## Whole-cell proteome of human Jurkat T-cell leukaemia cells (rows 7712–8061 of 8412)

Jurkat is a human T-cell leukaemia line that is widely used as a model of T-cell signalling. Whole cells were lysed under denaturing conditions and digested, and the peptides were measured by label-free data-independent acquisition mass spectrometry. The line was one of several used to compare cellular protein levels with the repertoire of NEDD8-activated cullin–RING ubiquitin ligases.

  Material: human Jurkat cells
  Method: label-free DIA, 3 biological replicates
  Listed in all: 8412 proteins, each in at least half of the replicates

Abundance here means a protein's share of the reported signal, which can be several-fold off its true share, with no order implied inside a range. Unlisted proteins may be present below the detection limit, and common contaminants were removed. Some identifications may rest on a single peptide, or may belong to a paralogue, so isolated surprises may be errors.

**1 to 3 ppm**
  A0A3B3IRV1 (Histone deacetylase)
  ABCD1
  ABITRAM
  ACP6
  ACSS2
  AEBP1
  AFAP1L2
  AGPAT3
  AGR2
  AGRN
  AIFM2
  AIG1
  AKR1C1
  AKT3
  ALDH3A1
  AMN1
  AMOT
  ANPEP
  ANTXR1
  AP1S3
  ARHGEF10
  ARL5B
  ARMC5
  ARSD
  ARV1
  ARVCF
  ATL1
  ATN1
  ATP6V0C
  AXIN1
  B3GALNT2
  B4GALNT1
  B4GALT3
  BBS7
  BCL9L
  BCLAF3
  BEND5
  BIRC2
  BRF2
  BTBD9
  C1GALT1
  C1orf21
  C1orf74
  C6orf132
  C6orf47
  CACNB3
  CADM1
  CCDC126
  CCDC14
  CCDC28A
  CCDC88B
  CCNC
  CCSER2
  CD6
  CDC42EP4
  CEP112
  CES2
  CFAP410
  CHPF
  CHPT1
  CLEC2B
  CLIP2
  CLTCL1
  CNEP1R1
  COL4A1
  COQ4
  CPNE8
  CRABP2
  CRAT
  CRELD1
  CRYM
  CUL7
  CYGB
  CYLD
  CYP51A1
  DAAM1
  DAPK1
  DCAF10
  DDX60L
  DEPDC1B
  DERL2
  DGCR2
  DHRSX
  DOCK1
  DOCK6
  DPYSL4
  DTNA
  DTNB
  DYNC2I1
  E4F1
  EFEMP1
  EIF4E3
  EML1
  ENTR1
  EPS8L2
  ERN1
  ESRP1
  ESRP2
  ETAA1
  FAM200C
  FAM83H
  FAM89A
  FBH1
  FBLN1
  FBXL3
  FBXW2
  FBXW4
  FEM1B
  FERRY3
  FGD6
  FGGY
  FHIP1B
  FMNL2
  FOXC1
  FXYD5
  GABARAPL1
  GALNT11
  GGT7
  GIPC3
  GLRX2
  GOLGA1
  GOLGA6L10
  GPAT3
  GPR89A/GPR89B
  GPRIN1
  GPSM2
  GPX7
  GRHL2
  GRK5
  HAPSTR1
  HEATR5A
  HERC6
  HID1
  HTRA1
  IBTK
  IFIH1
  IFT56
  IFT57
  IFT74
  IFT81
  IL18
  IL4I1
  IMPACT
  INPP5F
  INSR
  IRS1
  ISL1
  JADE2
  KATNBL1
  KBTBD2
  KCTD3
  KCTD7
  KIAA0319L
  KIAA0513
  KIAA1549
  KIAA1958
  KIF18A
  KLF3
  KMT2B
  LENG9
  LETM2
  LGR5
  LIX1L
  LMO1
  LMTK2
  LRP1
  LSP1
  LY96
  LZTR1
  MACIR
  MAGI3
  MANBA
  MANBAL
  MAP3K1
  MAPK12
  MAPK13
  MAPKAP1
  MAPKAPK5
  MBTD1
  MCM9
  ME1
  MEIS2
  MFHAS1
  MKNK2
  MSH3
  NAIF1
  NAPB
  NBR1
  NDST2
  NEDD4L
  NEK3
  NEK6
  NFATC4
  NFIB
  NGFR
  NPL
  NR2F1
  NUDT19
  NUDT6
  OCLN
  OGFOD2
  OSER1
  OTUB1
  P3H3
  PAIP2B
  PALB2
  PALS1
  PAPPA2
  PAQR7
  PAX9
  PCGF3
  PCGF5
  PCMTD1
  PCOLCE
  PDZRN3
  PEX12
  PHF12
  PIK3R3
  PIP4P2
  PITX1
  PLAU
  PLAUR
  PLXNB2
  POGLUT3
  POLI
  PPIP5K1
  PPP1R12B
  PPP1R13L
  PRMT6
  PROSER2
  PTP4A1
  PTPMT1
  PTPRN2
  PTPRZ1
  PUSL1
  RAB11FIP4
  RAB12
  RAB3IL1
  RAC3
  RAPGEF2
  RASAL1
  RCBTB1
  RELL1
  RERE
  REST
  RETREG2
  RGPD5
  RNF121
  ROGDI
  RORC
  RPGRIP1L
  RRAGD
  RUSC1
  RWDD2A
  SALL2
  SARM1
  SDC4
  SEC14L1
  SELENOS
  SERPINB13
  SERPINB5
  SESN1
  SH3BP5
  SHARPIN
  SHB
  SLC12A4
  SLC26A6
  SLC27A1
  SLC27A2
  SLC2A8
  SLC30A5
  SLC38A10
  SLC38A7
  SLC6A15
  SLIT2
  SLITRK6
  SMARCD3
  SMIM24
  SMUG1
  SNAPC4
  SPHK2
  SRGAP1
  SRSF8
  ST3GAL2
  STC2
  STN1
  STOML1
  STRA6
  SUSD6
  SWI5
  SYN1
  TAB3
  TACSTD2
  TADA2B
  TAF11
  TAF1B
  TAFAZZIN
  TAPBPL
  TATDN2
  TBC1D22B
  TCEAL5/TCEAL6/TCEAL3
  TEAD4
  TENM4
  TENT2
  TGFBI
  TIAM1
  TMEM120B
  TMEM138
  TMEM69
  TMSB15A/TMSB15B
  TNFRSF4
  TOM1L1
  TRAF7
  TRIM16
  TRIM2
  TRIM3
  TRIM37
  TRIM9
  TRMT44
  TTC21B
  TTC7B
  TTC8
  TTLL5
  TTYH3
  UGCG
  UPP1
  UST
  VAT1L
  VGF
  VPS37C
  VRK2
  WASL
  WDFY2
  WDR20
  WIPF2
  XXYLT1
  XYLT2
  ZBTB48
  ZDHHC21
  ZFYVE9
  ZGRF1
  ZMYM1
  ZNF185
  ZNF200
  ZNF408
  ZNF410
  ZNF562
  ZNF629
  ZNF688
  ZNF865